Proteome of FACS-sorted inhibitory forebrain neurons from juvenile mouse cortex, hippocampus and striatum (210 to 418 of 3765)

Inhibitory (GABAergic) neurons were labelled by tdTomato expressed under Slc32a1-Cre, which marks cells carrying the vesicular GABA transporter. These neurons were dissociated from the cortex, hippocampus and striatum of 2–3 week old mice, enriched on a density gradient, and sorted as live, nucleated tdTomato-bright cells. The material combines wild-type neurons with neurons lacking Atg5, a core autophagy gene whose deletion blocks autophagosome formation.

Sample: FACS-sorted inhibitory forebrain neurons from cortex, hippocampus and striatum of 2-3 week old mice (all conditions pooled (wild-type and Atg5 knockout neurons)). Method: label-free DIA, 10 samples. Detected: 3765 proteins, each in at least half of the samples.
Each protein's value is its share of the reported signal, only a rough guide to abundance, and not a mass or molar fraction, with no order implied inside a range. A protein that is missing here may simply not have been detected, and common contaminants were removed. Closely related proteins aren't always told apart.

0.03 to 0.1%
Aars1; Acat1; Adh5; Ahcy; Akr1b1; Anp32a/Anp32b; Anp32e; Anxa3; Ap2m1; Ap2s1; Arcn1; Arglu1; Arpc3; Arpc5; Arsb; Atp1a1; Atp1a3; Atp1b1; Atp5f1c; Atp5mg; Atp5pb; Atp5po; Baz1b; Bclaf1; Btf3l4; Bub3; Ca2; Calb2; Calm1/Calm2/Calm3; Calu.
Camk2a; Canx; Capzb; Casp3; Ccar1; Cct2; Cct4; Cct6a; Cct7; Chmp4b; Cndp2; Copa; Coro1a; Coro1c; Cpsf6; Crybb1; Ctbp1; Dars1; Ddx1; Ddx17; Ddx39b; Ddx3y/Ddx3x; Dlst; Dstn; Dync1h1; Eef1b; Eftud2; Eif2s1; Eif3g; Eif4h.
Elavl3; Elavl4; Epb41l2; Ezr; Fam98b; Fau; Fbl; Fkbp3; Ftl1; Gdi1; Gdi2; Gdpd1; Glyr1; Gnai1/Gnai2/Gnai3; Gstm5; Gsto1; Gtf2i; H1-4/H1-1; H2bc26/H2bu2; Hacd3; Hadha; Hadhb; Hcfc1; Hexb; Hnrnpf; Hnrnph1/Hnrnph2; Hnrnpul2; Hspa4; Hspd1; Idh2.
Ilf2; Khsrp; Lasp1; Lrrc59; Lsm2; Lsm3; Map4; Mapk1; Mapre1; Marcksl1; Mta2; Mtdh; Nasp; Naxe; Ndufa4; Ndufs1; Nfib; Nop56; Nsfl1c; Numa1; Ogdh; Otub1; P2ry12; P4hb; Pafah1b3; Pak2; Park7; Pcbp3/Pcbp1/Pcbp2; Pdap1; Pdha1.
Pdhb; Pdia6; Pebp1; Phb1; Pld3; Plp1; Ppa1; Ppp2cb/Ppp2ca; Ppp3ca; Prdx5; Prkcsh; Prmt1; Prmt8/Prmt1; Prpf19; Prpf8; Psma3; Psma5; Psma6; Psmb6; Psmc1; Psmc2; Psmc3; Pspc1; Ptbp2; Ptms; Qdpr; Qki; Rab14; Rab6a/Rab6b; Rack1.
Rbbp4/Rbbp7; Rdx; Rpl14; Rpl28; Rpl3; Rpl34; Rpl4; Rpl9; Rplp0; Rpn1; Rps10; Rps2; Rps20; Rps28; Rtcb; Ruvbl1; Ruvbl2; Sars1; Serbp1; Set; Sf3b1; Sf3b3; Sh3bgrl3; Slc25a12; Smarca5; Smarcc2; Smc1a; Snrnp200; Snrpa1; Snrpd2.
Snu13; Sp9; Srrt; Srsf2; Ssrp1; St13; Stip1; Stxbp1; Sub1; Sucla2; Suclg1; Tardbp; Tcp1; Tmed9; Tmx1; Top1; Top2a/Top2b; Top2b; Tppp; Tubb4a; Tufm; Uba1; Ube2i; Ugt8; Vdac3; Vim; Vrk1; Ybx1; Ywhah.